PHYHIPL, Phytanoyl-CoA hydroxylase-interacting protein-like, Homo sapiens

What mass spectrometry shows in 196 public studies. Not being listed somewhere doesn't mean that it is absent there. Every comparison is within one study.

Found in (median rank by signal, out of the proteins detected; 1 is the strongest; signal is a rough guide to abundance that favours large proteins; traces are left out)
  middle temporal gyrus; no. 200 of 3200 (1 study)
  sensorimotor cortex; no. 230 of 3200 (1 study)
  dorsolateral prefrontal cortex; no. 280 of 2800 (1 study)
  brainstem; no. 340 of 4000 (1 study)
  KCNR cells; no. 530 of 8700 (1 study)
  premotor cortex; no. 350 of 3700 (1 study)
  substantia nigra; no. 450 of 4800 (3 studies, 320 to 480)
  brain; no. 440 of 4700 (5 studies, 180 to 760)
  cerebral cortex; no. 500 of 5500 (5 studies, 270 to 1000)
  iPSC-derived neuronal cells; no. 640 of 7600 (1 study)
  MAST109 cells; no. 720 of 8700 (1 study)
  iPSC-derived dopaminergic neurons; no. 760 of 8800 (1 study)
  medulla oblongata; no. 450 of 2900 (1 study)
  olfactory bulb; no. 470 of 3000 (2 studies, 420 to 510)
  frontal cortex; no. 520 of 3500 (6 studies, 200 to 1200)
  induced neurons; no. 730 of 6400 (5 studies, 310 to 2800)
  SK-N-BE(2) cells; no. 830 of 6600 (2 studies, 750 to 910)
  SK-N-BE(2) cells (Homo sapiens with Human alphaherpesvirus 3); no. 780 of 5600 (1 study)
  occipital cortex; no. 650 of 3800 (1 study)
  neurons; no. 800 of 5800 (1 study)
  SH-SY5Y cells; no. 940 of 7300 (14 studies, middle half 880 to 2000)
  hippocampus; no. 710 of 4100 (4 studies, 620 to 1600)
  white matter; no. 510 of 2000 (6 studies, 230 to 750)
  iPSC-derived neural cells; no. 1100 of 8300 (1 study)
  parietal cortex; no. 740 of 3700 (1 study)
  prefrontal cortex; no. 500 of 1600 (3 studies, 430 to 650)
  retina; no. 790 of 4100 (2 studies, 570 to 1000)
  double-positive cells; no. 940 of 5800 (1 study)
  differentiated neural progenitor cells; no. 960 of 5900 (1 study)
  temporal lobe; no. 780 of 3800 (1 study)
  SK-N-BE(2)-C cells; no. 880 of 4700 (1 study)
  pluripotent stem cell-derived neurons; no. 820 of 4100 (1 study)
  differentiated neurons; no. 730 of 3200 (1 study)
  cerebellum; no. 790 of 3700 (5 studies, 660 to 1600)
  temporal cortex; no. 930 of 4800 (2 studies, 700 to 1200)
  Mast97 cells; no. 1300 of 8700 (1 study)
  medulloblastoma tumor; no. 1300 of 8300 (1 study)
  neuroblastoma cells; no. 900 of 3800 (1 study)
  iPSC-derived midbrain dopaminergic neurons; no. 1200 of 6800 (2 studies, 1100 to 1300)
  BE(2)-C cells; no. 1100 of 5400 (2 studies, 840 to 1300)
  VL-17A cells; no. 1200 of 6100 (1 study)
  SW620 cells; no. 1300 of 6500 (5 studies, 980 to 2500)
  motor cortex; no. 910 of 3000 (1 study)
  iPSC-derived cortical neurons; no. 1200 of 5500 (2 studies, 810 to 1700)
  dentate gyrus; no. 1200 of 4900 (1 study)
  cerebellar cortex; no. 640 of 1500 (1 study)
  perirhinal cortex; no. 1200 of 4900 (1 study)
  NBL-S cells; no. 1100 of 3900 (1 study)
  meninges; no. 880 of 2400 (1 study)
  cortical neurons; no. 830 of 2200 (1 study)
  iPSC-derived retinal pigment epithelium; no. 1600 of 7600 (1 study)
  entorhinal cortex; no. 1300 of 4800 (1 study)
  cortical organoids; no. 1300 of 4900 (4 studies, 530 to 1700)
  HepG2 cells; no. 1500 of 6700 (17 studies, middle half 1200 to 2000)
  medulloblastoma; no. 1700 of 7700 (2 studies, 1200 to 2100)
  neural retina; no. 540 of 810 (1 study)
  high-grade glioma; no. 1300 of 4600 (1 study)
  iPSC-derived neurons; no. 1600 of 6800 (4 studies, 940 to 2200)
  LGG275 astrocytoma cells; no. 1500 of 5300 (1 study)
  glioblastoma tumor; no. 1200 of 3100 (1 study)
  NLF cells; no. 1300 of 3600 (1 study)
  telencephalic organoids; no. 1800 of 5900 (1 study)
  cerebral organoids; no. 1800 of 6100 (5 studies, 930 to 2800)
  SW480 and SW620 cells; no. 1400 of 3700 (1 study)
  Purkinje cells; no. 1400 of 3400 (1 study)
  testis; no. 1800 of 5700 (1 study)
  hippocampal graft (Homo sapiens with Mus musculus); no. 2300 of 7600 (1 study)
  IMR-32 cells; no. 1500 of 3200 (1 study)
  colon goblet cells; no. 2200 of 6800 (1 study)
  transplanted colon organoids; no. 2200 of 6700 (1 study)
  MEL202 R625G-DEG cells; no. 2400 of 7900 (1 study)
  CA1 region of hippocampus; no. 2000 of 5300 (1 study)
  C3A cells; no. 1700 of 3400 (1 study)
  amygdala; no. 1200 of 1700 (1 study)
  frontal lobe; no. 1500 of 3000 (1 study)
  neural progenitor cells; no. 2300 of 6500 (4 studies, 1400 to 2600)
  midbrain organoids; no. 1900 of 4400 (2 studies, 1300 to 2500)
  placenta; no. 1500 of 2500 (1 study)
  glioblastoma; no. 1900 of 4300 (2 studies, 1500 to 2400)
  cortical plate; no. 1500 of 2600 (1 study)
  HepAD38 cells; no. 2000 of 4400 (1 study)
  SK-N-SH cells (Homo sapiens with Japanese encephalitis virus); no. 1700 of 3200 (1 study)
  NCI-H2030 cells; no. 2800 of 7900 (1 study)
  Hep3B2.1-7 cells; no. 2500 of 6600 (1 study)
  adrenal gland; no. 2500 of 6300 (1 study)
  ventricular zone; no. 1600 of 2600 (1 study)
  92-1 cells; no. 1800 of 2900 (1 study)
  HCCLM3 cells; no. 2600 of 5800 (1 study)
  WaGa cells (Homo sapiens with Merkel cell polyomavirus); no. 2200 of 4200 (1 study)
  kidney tubulointerstitium; no. 2900 of 6800 (1 study)
  SK-N-SH cells; no. 2000 of 3300 (1 study)
  neuroepithelial stem cells; no. 2000 of 3200 (1 study)
  SK-N-SH cells (Homo sapiens with West Nile virus); no. 2000 of 3200 (1 study)
  Caco-2 cells (Homo sapiens with Severe acute respiratory syndrome coronavirus 2); no. 2600 of 5100 (4 studies, 1900 to 3400)
  Merkel cell carcinoma xenograft tumor (Homo sapiens with Mus musculus); no. 3700 of 11000 (1 study)
  paraganglioma; no. 2200 of 3500 (1 study)
  PeTa cells; no. 2200 of 3700 (1 study)
  neural stem cells; no. 3400 of 8400 (2 studies, 2400 to 4400)
  brain organoids (Homo sapiens with Oropouche virus); no. 2700 of 5200 (1 study)
  sperm; no. 2700 of 5000 (3 studies, 2400 to 3600)
  NCI-H660 cells; no. 3700 of 9500 (1 study)
  Caco-2 cells; no. 2700 of 4900 (4 studies, 1300 to 3300)
  TT cells; no. 3500 of 8100 (1 study)
  pancreatic islets; no. 3300 of 6900 (1 study)
  NB1 cells; no. 3600 of 8300 (2 studies, 960 to 6300)
  kidney cortex; no. 3100 of 6200 (1 study)
  colon organoids; no. 3500 of 7500 (1 study)
  jejunal enterocytes; no. 3200 of 6200 (1 study)
  embryoid bodies; no. 3900 of 9000 (1 study)
  COR-L24 cells; no. 3800 of 8500 (1 study)
  MKL-1 cells (Homo sapiens with Merkel cell polyomavirus); no. 2600 of 3900 (1 study)
  retinal pigment epithelium; no. 3600 of 7100 (1 study)
  LS174T cells; no. 3300 of 6000 (1 study)
  kidney; no. 3400 of 5400 (2 studies, 2400 to 4400)
  SK-N-SH cells (Homo sapiens with Severe acute respiratory syndrome coronavirus 2); no. 3200 of 4600 (1 study)
  Jurkat cells; no. 4100 of 7500 (1 study)
  anterior lens capsule; no. 3500 of 5500 (1 study)
  jejunal mucosa; no. 3900 of 6400 (1 study)
  choroid plexus organoids; no. 3900 of 6300 (1 study)
  Calu-3 cells (Homo sapiens with Severe acute respiratory syndrome coronavirus 2); no. 4600 of 7400 (1 study)
  tumor; no. 4200 of 6200 (1 study)
  Calu-3 cells; no. 4600 of 7400 (1 study)
  Huh7 cells; no. 5500 of 9800 (3 studies, 4700 to 5900)
  KM12C cells; no. 4600 of 6800 (1 study)
  D283 Med cells; no. 5600 of 9600 (1 study)
  lung; no. 5700 of 8800 (1 study)
  embryonic stem cells; no. 6000 of 9000 (1 study)
  foreskin fibroblasts; no. 6000 of 9000 (1 study)
  HCT116 cells; no. 7500 of 11000 (1 study)

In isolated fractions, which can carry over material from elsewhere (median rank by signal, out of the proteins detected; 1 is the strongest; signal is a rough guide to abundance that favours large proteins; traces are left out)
  spinal cord, synaptoneurosomes; no. 240 of 5500 (1 study)
  frontal cortex, sarkosyl-insoluble fraction; no. 260 of 2100 (1 study)
  retina, lysis buffer extract; no. 480 of 4400 (1 study)
  cerebral cortex, synaptoneurosomes; no. 600 of 5400 (1 study)
  white matter, extracellular vesicles; no. 570 of 3500 (1 study)
  retina, RIPA buffer extract; no. 760 of 4600 (1 study)
  angular gyrus, Sarkosyl-soluble fraction; no. 810 of 4000 (1 study)
  brain, sarkosyl-insoluble fraction; no. 710 of 2500 (1 study)
  brain white matter, myelin; no. 960 of 4600 (1 study)
  angular gyrus, sarkosyl-insoluble fraction; no. 1500 of 7500 (1 study)
  hippocampus, lysis buffer extract; no. 1200 of 4300 (1 study)
  neuroblastoma xenograft, plasma membrane; no. 1200 of 4400 (1 study)
  cerebral cortex, microvessels; no. 1500 of 6100 (1 study)

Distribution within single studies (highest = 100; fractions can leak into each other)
  HCC2157 cells 100, SUM185PE cells 53, BT-549 cells 52, HCC1599 cells 34, down to MDA-MB-231 cells 29
  cortical neurons 100, neural progenitor cells 32
  embryoid bodies 100, foreskin fibroblasts 38, embryonic stem cells 37
  CCRF-SB cells 100, Kasumi-10 cells 35, COG-LL-356h cells 18, COG-LL-332h cells 17, down to MHH-CALL-4 cells 7
  TT cells 100, COR-L24 cells 83
  HepG2 cells 100, Hep3B cells 57, HuH-1 cells 28, PLC/PRF/5 cells 21, down to SNU-182 cells 1
  NCI-H2030 cells 100, Jurkat cells 1
  HepG2 cells 100, U2OS cells 1, Jurkat cells 1, LNCaP cells 1, down to RKO cells 1

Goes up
  human A549-ACE2 cells; DZNep vs vehicle, mock-infected: quantified only in mock DZNep (n=4)
  human cerebral organoids derived from stem cells; day 43 vs day 0 of differentiation: 2.1× (n=4)
  human cerebral organoids derived from stem cells; day 70 vs day 0 of differentiation: 4× (n=4)
  human cerebral organoids derived from stem cells; day 120 vs day 0 of differentiation: 4.3× (n=4)
  cortical neurons differentiated from human induced pluripotent stem cells vs neural progenitor cells differentiated from human induced pluripotent stem cells; neurons vs neural progenitor cells: 3× (n=6)
  10-week cortical organoids differentiated from human induced pluripotent stem cells vs human induced pluripotent stem cells (UCLiOO017-A-1 line); cortical organoids (IDMA medium) vs undifferentiated iPSCs: quantified only in IDMA organoid (n=3)
  10-week cortical organoids differentiated from human induced pluripotent stem cells vs human induced pluripotent stem cells (UCLiOO017-A-1 line); cortical organoids (BrainPhys medium) vs undifferentiated iPSCs: quantified only in BrainPhys organoid (n=3)
  human neural stem cells differentiated in culture for 14 days vs human neural stem cells in culture; 14 days of differentiation (PBS) vs undifferentiated: 2.5× (n=3)
  human neocortex-derived neuroepithelial stem cell cultures; 30 days of differentiation vs undifferentiated stem cells: 3.4× (n=3)
  human neocortex-derived neuroepithelial stem cell cultures; 60 days of differentiation vs undifferentiated stem cells: 3.7× (n=3)
  human neocortex-derived neuroepithelial stem cell cultures; 90 days of differentiation vs undifferentiated stem cells: 6.3× (n=3)
  human neocortex-derived neuroepithelial stem cell cultures; 120 days of differentiation vs undifferentiated stem cells: 20× (n=2)
  embryoid bodies differentiated from human H9 embryonic stem cells vs human H9 embryonic stem cells; embryoid body differentiation vs undifferentiated stem cells: 2.7× (n=3)
  patient-derived GNS166 glioma stem cells cultured as adherent neural stem cell cultures; 5 µM FRB44 vs untreated: 4.7× (n=4)
  patient-derived GNS166 glioma stem cells cultured as adherent neural stem cell cultures; 5 µM FRB56 vs untreated: 4.4× (n=4)
  human hiPSC-derived Ngn2-induced neurons vs human hiPSCs; Ngn2-induced neurons (18 days) vs hiPSCs: 12× (n=2)
  H9 human embryonic stem cells differentiating into induced neurons by NGN2 induction; day 1 vs day 0 of neuronal differentiation: 1.3× (n=2)
  H9 human embryonic stem cells differentiating into induced neurons by NGN2 induction; day 2 vs day 0 of neuronal differentiation: 1.3× (n=2)
  H9 human embryonic stem cells differentiating into induced neurons by NGN2 induction; day 4 vs day 0 of neuronal differentiation: 3.1× (n=2)
  H9 human embryonic stem cells differentiating into induced neurons by NGN2 induction; day 6 vs day 0 of neuronal differentiation: 9.6× (n=2); this study has 3 more such comparisons
  human iPSC-derived NGN2-induced glial-free excitatory neurons (igNeurons) differentiated from iPSCs; 9 days of differentiation vs undifferentiated iPSCs: quantified only in Day 9 (n=3)
  human iPSC-derived NGN2-induced glial-free excitatory neurons (igNeurons) differentiated from iPSCs; day 40 neurons vs undifferentiated iPSCs: quantified only in Day 40 (n=3)
  human iPSC-derived cells carrying doxycycline-inducible NGN2, cultured feeder-free; day 7 of neuronal induction vs undifferentiated iPSCs: quantified only in Day 7 neurons (n=3)
  human iPSC-derived cells carrying doxycycline-inducible NGN2, cultured feeder-free; day 14 of neuronal induction vs undifferentiated iPSCs: quantified only in Day 14 neurons (n=3)
  human induced pluripotent stem cells differentiated into keratinocytes in culture; day 17 of differentiation vs day 0: quantified only in Day 17 (n=5)
  liver tissue from patients with hepatocellular carcinoma; hepatocellular carcinoma tumor vs adjacent non-tumor tissue: 3.7× (n=124)
  early-stage non-small cell lung cancer tumours; large cell neuroendocrine carcinoma vs adenocarcinoma: 3.3× (n=10)
  human iPSC-derived patterned motor neurons; differentiation time point 10 vs time point 1: 6× (n=2)
  human ReNcell neural stem cells differentiated into neurons; day 3 vs day 0 of neuronal induction, 2D culture: 3.8× (n=2)
  human ReNcell neural stem cells differentiated into neurons; day 8 vs day 0 of neuronal induction, 2D culture: 9.5× (n=2)
  human ReNcell neural stem cells differentiated into neurons; day 18 vs day 0 of neuronal induction, 2D culture: 13× (n=2)
  human ReNcell neural stem cells differentiated into neurons; day 3 vs day 0 of neuronal induction, 3D culture: 5× (n=2); this study has 2 more such comparisons
  human SW620 colorectal adenocarcinoma cells vs human SW480 colorectal adenocarcinoma cells; SW620 vs SW480 cells: 1.7× (n=3)
  intact dorsal forebrain-enriched telencephalic organoids grown from human H9 embryonic stem cells; day 90 vs day 60: 1.5× (n=3)
  human VCaP prostate cancer cells after 2 days in hormone-deprived medium; 1 nM R1881 for 28 h vs DMSO: 2× (n=3)
  laser-microdissected formalin-fixed post-mortem human brain tissue; MS chronic inactive lesion vs control white matter: 2.5× (n=3)

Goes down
  angular gyrus of human brain, sarkosyl-insoluble fraction; Alzheimer's disease vs age-matched controls: 2.1× (n=44)
  frontal cortex tissue homogenates from human donors; cerebral amyloid angiopathy vs non-demented controls (Braak 0-3): 2.1× (n=5)
  human induced pluripotent stem cells differentiated into keratinocytes in culture; passage 0 vs day 17 of differentiation: quantified only in Day 17 (n=5)
  human induced pluripotent stem cell-derived retinal pigment epithelium monolayers; 48 h after enzymatic dissociation vs undissociated monolayer: 1.6× (n=3)
  human SH-SY5Y neuroblastoma cells; differentiated vs undifferentiated, wild type: 1.9× (n=3)
  human SH-SY5Y neuroblastoma cells; retinoic acid in 10% FBS for 6 days vs undifferentiated: 1.7× (n=3)
  human SH-SY5Y neuroblastoma cells; retinoic acid in 3% FBS for 6 days vs undifferentiated: 1.9× (n=3)
  human SW1222 colorectal cancer cells; acidic pH 6.4 vs pH 7.4, both in hypoxia: 1.7× (n=3)
  human VL-17A cells (HepG2 derivative overexpressing alcohol dehydrogenase and CYP2E1); 100 mM ethanol for 48 h vs untreated: 1.6× (n=5)
  human WaGa Merkel cell carcinoma cells; TA shRNA knockdown vs no knockdown, both with doxycycline for 9 days: 2.1× (n=3)
  human WaGa Merkel cell carcinoma cells; TA shRNA knockdown vs wild type (10 days): 1.5× (n=3)

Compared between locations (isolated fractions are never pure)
  extracellular vesicles isolated by density gradient from postmortem brain tissue of individuals with Alzheimer's disease; density fraction 8 vs fraction 1: 2.7× higher (n=5)
  cortical brain tissue of healthy adult humans; isolated cerebral vessels vs bulk cortical tissue: 17× lower (n=4)
  Homo sapiens iPSC-derived cortical neurons; neurites vs somata, wild-type ZNF804A: 3.6× higher (n=5)
  sorted cells of the IDH1-mutant astrocytoma-derived line LGG275 after growth factor withdrawal; CD44-negative GLAST-negative oligodendrocyte-like cells vs CD44-positive GLAST-positive astrocyte-like cells: 3.7× lower (n=3)
  human neural stem cells; nucleus vs whole cell input: 2.8× lower (n=4)
  human neural stem cells; nucleus vs cytosol: 3.3× lower (n=4)
  Homo sapiens; hSYN1::dTomato+ neurons vs SOX2::EGFP+ progenitors at day 40: 2.7× higher (n=3)
  Homo sapiens; hSYN1::dTomato+ neurons vs SOX2::EGFP+ progenitors at day 90: 1.4× lower (n=3)
  Homo sapiens; hSYN1::dTomato+ neurons vs SOX2::EGFP+ progenitors at day 120: 1.4× lower (n=3)
  Homo sapiens; islets vs exocrine tissue, non-pregnant: 2.3× higher (n=6)
  human SW620 colorectal cancer cells; small extracellular vesicles vs cell lysate: 6.1× higher (n=3)
  human SW620 colorectal cancer cells; large extracellular vesicles vs cell lysate: 9× higher (n=3)
  human SW620 colorectal cancer cells; small membrane-bound remnants vs cell lysate: 2.7× higher (n=3)

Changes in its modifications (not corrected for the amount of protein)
  S12 phosphorylation (Q96FC7): human HepG2 cells; 10% serum (10 min) vs untreated: 1.6× higher (n=4)
  S15 phosphorylation (Q96FC7): human HepG2 cells; 10% serum (10 min) vs untreated: 2.2× higher (n=4)
  S15 phosphorylation (Q96FC7): human liver cancer cells; PIM3 overexpression vs control: 3.3× lower (n=3)